NDUFAF2 (NADH:ubiquinone oxidoreductase complex assembly factor 2), Sus scrofa

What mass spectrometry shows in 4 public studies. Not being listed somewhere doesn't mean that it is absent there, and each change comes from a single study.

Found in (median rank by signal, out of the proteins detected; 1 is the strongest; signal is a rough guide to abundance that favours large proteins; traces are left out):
• anterior pituitary cells | no. 3500 of 6400 (1 study)
• left ventricle | no. 3100 of 5000 (1 study)
• pancreatic ductal organoids | no. 4100 of 8300 (1 study)
• right ventricle | no. 3200 of 5000 (1 study)
• pancreas | no. 4000 of 6900 (1 study)